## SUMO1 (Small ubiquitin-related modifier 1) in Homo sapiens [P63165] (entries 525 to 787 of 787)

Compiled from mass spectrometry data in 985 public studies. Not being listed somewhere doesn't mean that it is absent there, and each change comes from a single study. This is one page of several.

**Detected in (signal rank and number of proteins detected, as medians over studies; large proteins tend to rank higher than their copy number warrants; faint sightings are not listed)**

- osteoblasts; rank 3200 of 7100 (1 study)
- mature monocyte-derived dendritic cells (Homo sapiens with human herpesvirus 2); rank 2300 of 3800 (1 study)
- colon submucosa/wall; rank 2100 of 3000 (1 study)
- JJN-3 cells; rank 3500 of 8400 (1 study)
- hepatocyte-like cells; rank 2200 of 3300 (1 study)
- ovarian clear cell carcinoma cells; rank 3000 of 6100 (1 study)
- stratum corneum; rank 2300 of 3500 (1 study)
- Panc 10.05 cells; rank 2800 of 5500 (1 study)
- myoblasts; rank 2200 of 3400 (1 study)
- LNCaP AI cells; rank 3200 of 6700 (1 study)
- BT-549 cells; rank 3200 of 7000 (3 studies, 1900 to 4500)
- adrenal gland; rank 3200 of 6900 (2 studies, 2200 to 4200)
- Hs 578T cells; rank 2900 of 5600 (2 studies, 2600 to 3300)
- white matter; rank 2300 of 3600 (1 study)
- urothelial tumor cells; rank 2400 of 3700 (1 study)
- OECM-1 cells; rank 3200 of 6700 (1 study)
- myoblasts (Homo sapiens with Zika virus); rank 2300 of 3300 (1 study)
- monocyte-derived mature dendritic cells (Homo sapiens with Human alphaherpesvirus 1); rank 2500 of 3900 (1 study)
- 1BR3-hTERT cells; rank 3400 of 7400 (1 study)
- mammary epithelial and breast cancer cell lines; rank 2600 of 4300 (1 study)
- thoracic aorta; rank 3300 of 6800 (1 study)
- liver spheroids; rank 3100 of 5900 (1 study)
- iPSC-derived neural cells; rank 3700 of 8300 (1 study)
- monocyte-derived mature dendritic cells (Homo sapiens with Human alphaherpesvirus 2); rank 2500 of 3900 (1 study)
- sperm; rank 3300 of 6800 (2 studies, 2200 to 4500)
- HFFF-TERT fibroblasts; rank 3400 of 6900 (2 studies, 3300 to 3500)
- fibroblasts (Homo sapiens with Murine respirovirus); rank 3600 of 7300 (1 study)
- pancreatic stroma; rank 3100 of 5300 (1 study)
- HFFF-TERT fibroblasts (Homo sapiens with Vaccinia virus); rank 3500 of 6900 (2 studies, 3400 to 3600)
- left ventricle; rank 3300 of 6200 (3 studies, 2600 to 3500)
- colon; rank 2800 of 4400 (3 studies, 500 to 3000)
- premotor cortex; rank 2600 of 3700 (1 study)
- D283 Med cells; rank 4100 of 9600 (1 study)
- iPSC-derived microglia; rank 3400 of 6500 (1 study)
- acute myeloid leukemia cells; rank 2800 of 4300 (1 study)
- ovarian carcinoma; rank 2900 of 4400 (1 study)
- A549-hACE2 cells; rank 3500 of 6700 (1 study)
- tumor; rank 3400 of 6200 (1 study)
- A549-hACE2 cells (Homo sapiens with Severe acute respiratory syndrome coronavirus 2); rank 3600 of 6700 (1 study)
- hepatic stellate cells; rank 3500 of 6400 (1 study)
- hippocampus; rank 3200 of 5300 (1 study)
- cortical organoids; rank 3100 of 4900 (3 studies, 2000 to 3400)
- HFFF-TERT fibroblasts (Homo sapiens with Human betaherpesvirus 5); rank 3800 of 7000 (2 studies, 3300 to 4200)
- intestinal epithelial cell monolayers; rank 3300 of 5500 (1 study)
- LM2 cells; rank 3800 of 7100 (1 study)
- right atrium; rank 3300 of 5200 (2 studies, 3200 to 3300)
- CA1 region of hippocampus; rank 3300 of 5300 (1 study)
- KMS-34 cells; rank 3100 of 4700 (1 study)
- kidney cortex; rank 3600 of 6200 (1 study)
- perirhinal cortex; rank 3200 of 4900 (1 study)
- SUM159PT cells; rank 3500 of 5600 (3 studies, 1200 to 3700)
- temporal cortex; rank 3500 of 5300 (1 study)
- exocrine pancreas parenchyma; rank 3700 of 5900 (1 study)
- left atrium; rank 3500 of 5300 (1 study)
- prefrontal cortex; rank 4500 of 8500 (1 study)
- proximal tubular epithelial cells; rank 3900 of 6400 (1 study)
- renal proximal tubular epithelial cells; rank 4300 of 7500 (1 study)
- renal proximal tubular epithelial cells (Homo sapiens with BK polyomavirus); rank 4300 of 7500 (1 study)
- MDA-MB-231-LM2 cells; rank 3800 of 5600 (1 study)
- urothelial cells; rank 4500 of 7500 (1 study)
- mesangial cells; rank 4300 of 6800 (1 study)
- KBM-7 cells; rank 4600 of 7500 (1 study)
- SK-MEL-147 cells; rank 4900 of 8000 (1 study)
- urothelial cells (Homo sapiens with BK polyomavirus); rank 4800 of 7500 (1 study)
- retinal pigment epithelium; rank 4800 of 7100 (1 study)
- NCI-H660 cells; rank 5600 of 9500 (1 study)
- MCF7 and T47D cells; rank 5100 of 7400 (1 study)
- RC-K8 cells; rank 5300 of 7800 (1 study)

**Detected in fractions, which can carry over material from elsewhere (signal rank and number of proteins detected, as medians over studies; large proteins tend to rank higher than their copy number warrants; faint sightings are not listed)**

- U2OS cells, nucleus; rank 120 of 3100 (1 study)
- SU-DHL-5 cells, chromatin; rank 150 of 3400 (1 study)
- MDA-MB-231 cells, nucleus; rank 200 of 4600 (1 study)
- SW480 cells, culture medium; rank 230 of 5100 (1 study)
- RPE1 cells, DNA-protein cross-links; rank 160 of 2200 (1 study)
- foreskin fibroblasts, nucleus; rank 250 of 4500 (1 study)
- coronary artery endothelial cells, nucleus; rank 130 of 1200 (1 study)
- stomach, ultrafiltrate below 10 kDa; rank 160 of 1700 (1 study)
- HEK293 cells, nucleoplasm; rank 260 of 3700 (2 studies, 180 to 340)
- BEAS-2B cells, nucleus; rank 290 of 3600 (1 study)
- HEK293F cells, nucleus; rank 360 of 5100 (1 study)
- BLaER1 cells, chromatin; rank 420 of 4800 (1 study)
- HEK293T cells, polyG inclusions; rank 150 of 520 (1 study)
- PC-3 cells, extracellular vesicles; rank 430 of 3600 (1 study)
- MIA PaCa-2 cells, soluble fraction; rank 330 of 2000 (1 study)
- WI-26 fibroblasts, culture medium; rank 350 of 2000 (1 study)
- HD-MB03 cells, nucleus; rank 380 of 2200 (1 study)
- induced pluripotent stem cells, culture medium; rank 330 of 1600 (1 study)
- HEK293 cells, Sarkosyl-soluble fraction; rank 530 of 3300 (1 study)
- THP-1 macrophages, culture medium; rank 320 of 1200 (1 study)
- LNCaP cells, extracellular vesicles; rank 570 of 3800 (1 study)
- HEK293 cells, chromatin; rank 650 of 4500 (1 study)
- HAP1 cells, nucleus; rank 510 of 2400 (1 study)
- naive pluripotent stem cells, chromatin; rank 780 of 5600 (1 study)
- MDA-MB-231 cells, membranes; rank 690 of 4300 (1 study)
- MDA-MB-231 cells, cytosol; rank 720 of 4200 (1 study)
- pancreatic ductal adenocarcinoma cells, secretome; rank 630 of 3100 (1 study)
- RKO cells, culture medium; rank 550 of 2200 (1 study)
- KBM-7 cells, chromatin; rank 690 of 3200 (1 study)
- U937 cells, culture medium; rank 570 of 2100 (1 study)
- U2OS cells, chromatin; rank 770 of 3600 (2 studies, 450 to 1100)
- Huh7 cells, nucleus; rank 850 of 4200 (1 study)
- HCT116 cells, cytoplasm; rank 800 of 3200 (1 study)
- BxPC-3 cells, culture medium; rank 730 of 2600 (1 study)
- HEK293 cells, culture medium; rank 720 of 2500 (1 study)
- neuroblastoma xenograft, plasma membrane; rank 1000 of 4400 (1 study)
- glioblastoma cells, mitochondria-associated membranes; rank 1400 of 7500 (1 study)
- HEK293T cells, microsomes; rank 1600 of 5600 (1 study)
- engineered vascular tissue, soluble extract; rank 2000 of 8100 (1 study)

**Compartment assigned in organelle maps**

- nucleus; NCI-H1568 cells, NCI-H2009 cells, Flp-In 293 cells, U2OS cells, HEK293 cells, SGBS adipocytes, SGBS preadipocytes, THP-1 cells, iNeurons
- nucleosol; HCC827 cells, MCF7 cells, NCI-H322 cells

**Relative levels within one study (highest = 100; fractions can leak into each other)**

- HCC1569 cells 100, HCC1937 cells 78, MCF7 cells 75, LCC2 cells 74, down to HCC1954 cells 57
- induced pluripotent stem cells 100, neural progenitor cells 75, cortical neurons 24
- embryonic stem cells 100, embryoid bodies 78, foreskin fibroblasts 54
- SET-2 cells 100, SIG-M5 cells 90, SKM-1 cells 83, MM6 cells 79, down to ME-1 cells 22
- RPMI-7951 cells 100, SH-4 cells 87, G-361 cells 72, SK-MEL-3 cells 63, down to A375 cells 27
- SU.86.86 cells 100, TT cells 83, COR-L24 cells 48, KYSE-270 cells 42
- Hep3B cells 100, SNU-182 cells 82, PH5CH hepatocytes 76, HLE cells 74, down to HuH-1 cells 36
- colorectal cancer cell lines culture medium 100, lung cancer cell lines culture medium 81, pancreatic cancer cell lines culture medium 76, cancer-associated fibroblasts culture medium 46
- MIA PaCa-2 cells 100, AsPC-1 cells 91, HPAC cells 78, Panc 10.05 cells 35, down to SW1990 cells 9
- Hep3B cells 100, PH5CH-LTm cells 92, PH5CM-LTb1 cells 85, SNU-182 cells 82, down to HuH-1 cells 37
- NCI-H23 cells culture medium 100, NCI-H1975 cells culture medium 41, NCI-H1437 cells culture medium 24
- GIN8 cells membranes 100, GIN28 cells membranes 74
- PANC-1 cells 100, PANC-1 and stellate cell co-culture 85
- A2780 cells 100, CaOV3 cells 93, SK-OV-3 cells 91, NIH:OVCAR-3 cells 86, down to JHOC-5 cells 49
- fractions of MDA-MB-231 cells: large extracellular vesicles 100, blebbisomes 31, small extracellular vesicles 25, motile vesicles 20

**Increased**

- nsp15 H235A EndoU mutant vs wild-type SARS-CoV-2 (72 h), in human stem cell-derived lung alveolar type II epithelial cells: 1.5× (n=3)
- nsp15 K290A EndoU mutant vs wild-type SARS-CoV-2 (72 h), in human stem cell-derived lung alveolar type II epithelial cells: 1.8× (n=3)
- Crohn's disease affected area vs control, in ascending colon biopsies from pediatric patients: 1.8× (n=32)
- ML-792 (SUMOi) vs DMSO, 24 h after induction, in chromatin fraction of human BLaER1 cells: 1.8× (n=3)
- triple-negative breast tumor vs matched adjacent non-tumor tissue, in surgically resected breast tissue from patients with triple-negative breast cancer: 1.7× (n=9)
- STIL vs FOXJ1-negative epithelium, in laser-microdissected epithelial cells from human fallopian tube lesions and high-grade serous carcinoma: 1.6× (n=8)
- invasive carcinoma vs FOXJ1-negative epithelium, in laser-microdissected epithelial cells from human fallopian tube lesions and high-grade serous carcinoma: 2.3× (n=6)
- heat shock vs control, in crude chromatin fraction of human HEK293 cells: 1.9× (n=3)
- heat shock followed by recovery vs control, in crude chromatin fraction of human HEK293 cells: 1.7× (n=3)
- Httex1 72Q vs Httex1 16Q, in urea-soluble insoluble fraction of human HEK293 cells transfected with huntingtin exon 1 constructs: 4.8× (n=3)
- Httex1 72Q-GFP vs GFP alone, in urea-soluble insoluble fraction of human HEK293 cells transfected with huntingtin exon 1 constructs: 1.9× (n=3)
- sodium butyrate plus IL-5 (5 days) vs undifferentiated, in human HL-60 clone 15 cells: 1.7× (n=4)
- Crohn's disease vs healthy control, in intestinal biopsies (ileum or colon) from newly diagnosed, treatment-naive patients and healthy controls: 1.6× (n=67)
- NEDD4 siRNA knockdown vs control siRNA, in human MDA-MB-231 breast cancer cells: 1.4× (n=3)
- pancreatic ductal adenocarcinoma vs normal, in formalin-fixed paraffin-embedded pancreas tissue from people: 2.2× (n=9)
- 48 h after enzymatic dissociation vs undissociated monolayer, in human induced pluripotent stem cell-derived retinal pigment epithelium monolayers: 1.5× (n=3)
- TNF plus cycloheximide (24 h) vs before treatment, in culture supernatant of human THP-1 cells: 2× (n=4)
- H2O2 (5 min) vs untreated, in chromatin fraction of human U2OS cells: 1.6× (n=4)
- TBXT-inhibiting DARPin D4 vs control DARPin E3_5, both with IGFBP3 knockout, in human UM-Chor1 chordoma cells expressing Cas9: 1.5× (n=3)

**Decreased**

- PeS-9 (4 µM, 48 h) vs DMSO vehicle, in human 22Rv1 prostate cancer cells: 1.9× (n=3)
- TYW2 knockout vs wild type, in human A375 melanoma cells: 1.9× (n=6)
- CR-1-31-B (10 nM, 36 h) vs DMSO, in BRAF-inhibitor-resistant human A375R melanoma cells selected with PLX4032: 1.6× (n=4)
- actinomycin D + nutlin-3a vs untreated, in human A549 lung carcinoma cells (lysate): 2.7× (n=3)
- osteogenic induction for 14 days vs growth medium (day 0), mock control cells, in human ASC/TERT1 adipose-derived mesenchymal stem cells carrying an empty vector: 1.8× (n=3)
- EBV infection (2 days) vs uninfected, in primary B cells isolated from human peripheral blood and cultured: 1.3× (n=3)
- EBV infection (4 days) vs uninfected, in primary B cells isolated from human peripheral blood and cultured: 1.4× (n=3)
- EBV infection (7 days) vs uninfected, in primary B cells isolated from human peripheral blood and cultured: 1.3× (n=3)
- EBV infection (14 days) vs uninfected, in primary B cells isolated from human peripheral blood and cultured: 1.4× (n=3)
- EBV infection (28 days) vs uninfected, in primary B cells isolated from human peripheral blood and cultured: 1.4× (n=3)
- differentiated cells vs stem cells, in differentiated epithelial cells of human colon organoids grown in vitro vs stem cells of human colon organoids grown in vitro: 1.5× (n=3)
- neurons vs neural progenitor cells, in cortical neurons differentiated from human induced pluripotent stem cells vs neural progenitor cells differentiated from human induced pluripotent stem cells: 2.6× (n=6)
- cortical organoids (IDMA medium) vs undifferentiated iPSCs, in 10-week cortical organoids differentiated from human induced pluripotent stem cells vs human induced pluripotent stem cells (UCLiOO017-A-1 line): 6× (n=3)
- FBL knockdown vs scrambled control, 96 h, in cultured human cells: 1.4× (n=3)
- 120 days of differentiation vs undifferentiated stem cells, in human neocortex-derived neuroepithelial stem cell cultures: 1.6× (n=2)
- YRDC knockdown vs control knockdown, both in high threonine medium, in human GSC456 glioblastoma stem cells: 1.3× (n=4)
- MG132 vs DMSO in complete medium, in human HEK293T cells: 1.7× (n=4)
- MG132 vs DMSO in cysteine-free medium, in human HEK293T cells: 2.5× (n=4)
- day 12 of hepatogenic differentiation vs day 0 undifferentiated, in human induced pluripotent stem cells undergoing hepatogenic differentiation: 3.9× (n=4)
- day 12 of HC3X differentiation vs day 0 undifferentiated, in human induced pluripotent stem cells undergoing hepatogenic differentiation: 4.5× (n=4)
- day 20 of HC3X differentiation vs day 0 undifferentiated, in human induced pluripotent stem cells undergoing hepatogenic differentiation: 3.8× (n=4)
- MERS-CoV infection (24 h) vs mock, in human Huh7 hepatoma cells: 1.5× (n=3)
- induced hepatocytes vs iPSCs, both control, in induced hepatocytes differentiated from human iPSCs in culture vs human induced pluripotent stem cells: 3.2× (n=5)
- Ngn2-induced neurons (18 days) vs hiPSCs, in human hiPSC-derived Ngn2-induced neurons vs human hiPSCs: 4.1× (n=2)
- day 1 vs day 0 of neuronal differentiation, in H9 human embryonic stem cells differentiating into induced neurons by NGN2 induction: 2.3× (n=2)
- day 2 vs day 0 of neuronal differentiation, in H9 human embryonic stem cells differentiating into induced neurons by NGN2 induction: 2.4× (n=2)
- day 4 vs day 0 of neuronal differentiation, in H9 human embryonic stem cells differentiating into induced neurons by NGN2 induction: 2.5× (n=2)
- day 6 vs day 0 of neuronal differentiation, in H9 human embryonic stem cells differentiating into induced neurons by NGN2 induction: 2.9× (n=2); this study has 5 more such comparisons
- day 7 of neuronal induction vs undifferentiated iPSCs, in human iPSC-derived cells carrying doxycycline-inducible NGN2, cultured feeder-free: 2.6× (n=3)
- day 14 of neuronal induction vs undifferentiated iPSCs, in human iPSC-derived cells carrying doxycycline-inducible NGN2, cultured feeder-free: 2.9× (n=3)
- iPSC-derived endothelial cells (day 21) vs undifferentiated iPSCs, in human iPSC-derived endothelial cells vs human induced pluripotent stem cells: quantified only in iPSC (n=3)
- day 17 of differentiation vs day 0, in human induced pluripotent stem cells differentiated into keratinocytes in culture: 1.7× (n=5)
- day 3 of neuronal differentiation vs undifferentiated iPSCs, in human KOLF2.1J iPSCs differentiated into neurons in culture: 1.5× (n=5)
- day 10 of neuronal differentiation vs undifferentiated iPSCs, in human KOLF2.1J iPSCs differentiated into neurons in culture: 1.6× (n=5)
- day 14 of neuronal differentiation vs undifferentiated iPSCs, in human KOLF2.1J iPSCs differentiated into neurons in culture: 2.2× (n=5)
- day 21 of neuronal differentiation vs undifferentiated iPSCs, in human KOLF2.1J iPSCs differentiated into neurons in culture: 2.4× (n=5)
- day 28 of neuronal differentiation vs undifferentiated iPSCs, in human KOLF2.1J iPSCs differentiated into neurons in culture: 2.8× (n=5)
- day 11 of differentiation vs day 0 iPSCs, in human Ff-I01 iPSCs differentiated into hepatocyte-like cells in 2D culture: 1.5× (n=3)
- day 13 of differentiation vs day 0 iPSCs, in human Ff-I01 iPSCs differentiated into hepatocyte-like cells in 2D culture: 2× (n=3)
- day 17 of differentiation vs day 0 iPSCs, in human Ff-I01 iPSCs differentiated into hepatocyte-like cells in 2D culture: 1.9× (n=2)
- day 21 of differentiation vs day 0 iPSCs, in human Ff-I01 iPSCs differentiated into hepatocyte-like cells in 2D culture: 2.6× (n=3)
- basal-out suspension culture vs Matrigel culture, both in differentiation medium for 6 days, in human jejunal enteroids derived from adult stem cells: 1.6× (n=4)
- heat shock (0 h recovery) vs mock shock, in NP-40-soluble proteins of human K562 cells: 1.5× (n=3)
- compound T (48 h) vs DMSO, in human LNCaP cells: 2.1× (n=3)
- co-culture with neural progenitor cells vs spheroids alone, in human MCF-7 breast cancer cells FACS-sorted from 3D spheroids: 1.5× (n=4)
- differentiation time point 10 vs time point 1, in human iPSC-derived patterned motor neurons: 2.9× (n=2)
- day 59 duct-like organoids vs day 13 pancreatic progenitors, in pancreatic cells differentiated in vitro from human embryonic stem cell line HUES8: 1.5× (n=3)
- day 18 vs day 0 of neuronal induction, 2D culture, in human ReNcell neural stem cells differentiated into neurons: 2× (n=2)
- palbociclib 6 days vs 2 days, in human RPE1 cells arrested in G1 with palbociclib: 1.5× (n=3)
- palbociclib alone (enlarged) vs palbociclib plus Torin1 for 6 days, in human RPE1 cells arrested in G1 with palbociclib: 1.5× (n=3)
- differentiated vs undifferentiated, wild type, in human SH-SY5Y neuroblastoma cells: 1.6× (n=3)
- retinoic acid then retinoic acid plus TPA in 10% FBS for 6 days vs undifferentiated, in human SH-SY5Y neuroblastoma cells: 1.6× (n=3)
- retinoic acid then retinoic acid plus TPA in 3% FBS for 6 days vs undifferentiated, in human SH-SY5Y neuroblastoma cells: 1.6× (n=3)
- differentiation for 10 days vs undifferentiated, wild type, in human SH-SY5Y neuroblastoma cells: 1.6× (n=3)
- 2 days after wounding vs 1 day after wounding, in full-thickness skin biopsies from leg wounds of healthy older adults: 1.7× (n=14)
- VZV infection (48 h) vs uninfected, in human SK-N-BE2 neuroblastoma cells: 1.6× (n=12)
- PMA-differentiated M0 macrophages vs undifferentiated THP-1 monocytes, in PMA-differentiated human THP-1 macrophages vs human THP-1 cells: 2.1× (n=3)
- DON vs untreated, in human U937 promonocytic cells: 1.4× (n=3)
- DON plus prostratin vs untreated, in human U937 promonocytic cells: 1.3× (n=3)
- 1 mM glyoxal (48 h) vs untreated, in primary human umbilical vein endothelial cells (HUVEC): 1.7× (n=4)

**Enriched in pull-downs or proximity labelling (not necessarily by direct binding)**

- anti-PP4C vs IgG, control shRNA, in immunoprecipitates from human 59M ovarian cancer cells: quantified only in ctrl PP4C IP (n=3)
- PLK1-3HA pull-down vs control pull-down, in anti-HA pull-downs from human cultured cells arrested in mitosis with nocodazole and treated with BI-2536: 6.8× (n=6)
- TXNDC15-GFP pull-down vs control IP, in GFP pull-downs from human cultured epithelial cells: 3.7× (n=2)
- FLAG-TurboID-UPF1 vs FLAG-TurboID alone, in SMG7 knockout cells with SMG5 knockdown, in streptavidin pull-downs of biotinylated proteins from human Flp-In T-REx 293 cells expressing FLAG-TurboID constructs: quantified only in UPF1 KO+SMG5 KD (n=3)
- anti-FLAG (FLAG-TCF7L1) pull-down vs IgG control, in chromatin immunoprecipitates from doxycycline-induced human H9-TCF7L1 embryonic stem cells: 7.7× (n=3)
- TurboID-PARP7 pull-down vs parental cells without TurboID, in streptavidin pull-downs of biotinylated proteins from human HAP1 cells: 13× (n=3)
- SRBD1-HA pull-down vs parental cells without HA tag, in anti-HA pull-downs from formaldehyde-crosslinked human HAP1 cells: 2× (n=4)
- TSR1-GFP pull-down vs untagged control, in anti-GFP pull-downs from human HCT116 cells: 3× (n=3)
- RPN11-tag pull-down vs untagged wild-type control, both crosslinked, in streptavidin pull-downs from human HCT116 cells: 2.7× (n=2)
- RPN11-biotin pull-down vs untagged wild-type control, not crosslinked, in streptavidin pull-downs from human HCT116 cells: 3.4× (n=2)
- EdU-biotin nascent DNA pull-down vs no biotin-azide control, in nascent DNA iPOND pull-downs from human HCT116 cells: quantified only in untreated (n=3)
- alkyne probe ABP816 pull-down vs DMSO, in streptavidin pull-downs of probe-labelled HEK293 cell lysate: quantified only in Probe ABP816 (n=3)
- BmTyr with Cu labeling vs untransfected, in human HEK293T cells, nucleus proximity-labeling samples: quantified only in BmTyr Cu (n=3)
- H1.2 pull-down vs empty beads, in Strep-Tactin pull-downs from human HEK293T cell lysate: 290× (n=3)
- H1.2 pull-down vs beads only, in Strep-tag pull-downs from human HEK293T cell lysate with recombinant H1.2 bait vs Strep-tag pull-downs from human HEK293T cell lysate with no bait protein: 9.9× (n=3)
- FLAG-Nup50 (aa 1-120) pull-down vs empty vector, in anti-FLAG pull-downs from human HEK293T cells: quantified only in FLAG-Nup50 1-120 (n=3)
- APEX2-SEC12 vs APEX2 alone, in parental cells, in human 293T cells expressing APEX2 alone or APEX2-tagged ER exit site components: quantified only in PAR SEC12 (n=4)
- APEX2-SEC13 vs APEX2 alone, in parental cells, in human 293T cells expressing APEX2 alone or APEX2-tagged ER exit site components: quantified only in PAR SEC13 (n=4)
- APEX2-SEC23B vs APEX2 alone, in parental cells, in human 293T cells expressing APEX2 alone or APEX2-tagged ER exit site components: quantified only in PAR SEC23B (n=4)
- APEX2-SEC24A vs APEX2 alone, in parental cells, in human 293T cells expressing APEX2 alone or APEX2-tagged ER exit site components: quantified only in PAR SEC24A (n=4); this study has 7 more such comparisons
- NUDT5-3xFlag pull-down vs untagged control pull-down, in anti-FLAG pull-downs from human HEK293T cells: 2.3× (n=3, technical repeats)
- MBD3-3xFLAG pull-down vs untagged control pull-down, in anti-FLAG pull-downs from nuclear extract of human induced pluripotent stem cells: quantified only in MBD3-FLAG (n=3)
- MYB ChIP vs IgG ChIP, both DMSO-treated, in ChIP pull-downs of crosslinked chromatin from human Jurkat cells: 3.2× (n=4)
- MYB ChIP vs IgG ChIP, both dTAG-treated, in ChIP pull-downs of crosslinked chromatin from human Jurkat cells: 4× (n=4)
- ARNTL pull-down vs IgG, cells in FBS, in RIME pull-downs from human LNCaP prostate cancer cells: 2.8× (n=4)
- ARNTL pull-down vs IgG, cells treated with enzalutamide for 48 h, in RIME pull-downs from human LNCaP prostate cancer cells: 2.6× (n=4)
- IRF9-TurboID vs TurboID-GFP, both with IFN-α2 for 20 min, in streptavidin pull-downs of biotinylated proteins from human MRC-5/hTERT lung fibroblasts expressing TurboID fusions: 4.2× (n=3)
- IRF9-TurboID vs TurboID-GFP, both with IFN-α2 for 120 min, in streptavidin pull-downs of biotinylated proteins from human MRC-5/hTERT lung fibroblasts expressing TurboID fusions: 5.6× (n=3)
- wild-type RAD18-TULIP2 vs DeltaGG RAD18-TULIP2, in BRCA1 knockout cells, after UV, in Ni-NTA pull-downs of RAD18-TULIP2 ubiquitin conjugates from human RPE1 TP53-knockout cells: 11× (n=4)
- probe 2 vs Navtemadlin alone without probe, in streptavidin-enriched proteins from human SJSA-1 cells photo-crosslinked with clickable probes: 2.4× (n=4)
- RNF4-TULIP2 pull-down vs RNF4-TULIP2-ΔGG pull-down, in Ni-NTA pull-downs of RNF4-TULIP2 constructs from human U2OS cells: 3.1× (n=2)
- TurboID-PML wild type vs TurboID alone, in streptavidin pull-downs from human U2OS cell lines stably expressing TurboID constructs: quantified only in PML WT (n=3)
- TurboID-PML 3MAS mutant vs TurboID alone, in streptavidin pull-downs from human U2OS cell lines stably expressing TurboID constructs: quantified only in PML 3MAS (n=3)
- TurboID-PML wild type vs TurboID alone, both with arsenic trioxide, in streptavidin pull-downs from human U2OS cell lines stably expressing TurboID constructs: quantified only in PML WT ATO (n=3)
- YFP-PML pull-down vs wild-type control pull-down, both untreated, in anti-GFP nanobody pull-downs from nuclear extracts of human U2OS cells: 4.9× (n=4)
- YFP-PML pull-down vs wild-type control pull-down, both treated with 1 uM arsenic for 2 h, in anti-GFP nanobody pull-downs from nuclear extracts of human U2OS cells: 19× (n=4)
- anti-SUMO2/3 IP vs control IgG IP, in wild-type cells, in immunoprecipitates from human U2OS cells: 40× (n=3)
- anti-SUMO2/3 IP vs control IgG IP, in SENP3 knockout cells, in immunoprecipitates from human U2OS cells: 53× (n=3)
- TRF2 ChIP vs IgG ChIP, in anti-TRF2 ChIP from crosslinked human U2OS cells vs anti-IgG ChIP from crosslinked human U2OS cells: quantified only in TRF2 ChIP (n=4)
- MX2-TurboID fusion vs TurboID released from MX2 (T2A control), no interferon, in streptavidin pull-downs of biotinylated proteins from human U87-MG cells expressing doxycycline-induced MX2 constructs with TurboID: 9.3× (n=4)

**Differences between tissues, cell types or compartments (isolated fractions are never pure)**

- CAF secretome vs colorectal cancer cell secretome, in Homo sapiens culture medium: 1.7× lower (n=9)
- nucleus vs cytosol, resting cells, in Homo sapiens CD4+ T cells: 4.3× higher (n=3)
- nucleus vs cytoplasm in mock-infected cells, in Homo sapiens cultured cells: 11× higher (n=4)
- cultured fibroblasts vs cultured keratinocytes, in Homo sapiens: 3× higher (n=5)
- embryonic stem cells vs foreskin fibroblasts, in Homo sapiens: quantified only in hESCs (n=3)
- foreskin fibroblasts vs H9 embryonic stem cells, in Homo sapiens: 1.4× lower (n=3)
- foreskin fibroblasts vs HS980 embryonic stem cells, in Homo sapiens: 1.8× lower (n=3)
- nuclear vs cytoplasmic fraction, mock-infected, in Homo sapiens foreskin fibroblasts: 16× higher (n=3)
- nuclear fraction vs cytoplasmic fraction, in Homo sapiens HEK293F cells: 9.2× higher (n=4)
- microsomes vs cell lysate, in human HEK293T cells expressing cleavable epitope-tagged SEC61b: 1.3× lower (n=3)
- PC3 vs 22RV1 cells, both vehicle controls in full medium, in Homo sapiens: 1.9× higher (n=2)

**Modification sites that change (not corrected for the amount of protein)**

- K16 acetylation (P63165): HDAC3 knockout with catalytically inactive HDAC3 vs wild type, in human HAP1 cells: 1.4× higher (n=3)
- S2 phosphorylation (P63165): MRTX1257 (24 h) vs DMSO, in human NCI-H358 lung cancer cells: 1.4× higher (n=4)
- S2 phosphorylation (P63165): activation for 6 h vs unstimulated, in human Jurkat T cells: 2.1× lower (n=3)
- S2 phosphorylation (P63165): cisplatin for 24 h vs untreated, V5 control cells, in human OVCAR5 ovarian cancer cells: 1.7× higher (n=4)
- S2 phosphorylation (P63165): copanlisib plus subasumstat (24 h) vs vehicle control (24 h), in human pancreatic ductal adenocarcinoma cells: 2.2× lower (n=3)
- S2 phosphorylation (P63165): okadaic acid vs untreated, in human retinal pigment epithelial cells: 1.5× lower (n=3)
- S32 phosphorylation (P63165): copanlisib (24 h) vs vehicle control (24 h), in human pancreatic ductal adenocarcinoma cells: 2.2× higher (n=3)
- S32 phosphorylation (P63165): copanlisib plus subasumstat (24 h) vs vehicle control (24 h), in human pancreatic ductal adenocarcinoma cells: 3.3× lower (n=3)
- T76 phosphorylation (P63165): vvDD-IL2 vaccinia virus infection vs mock, in human PANC-1 pancreatic carcinoma cells: 1.4× higher (n=4)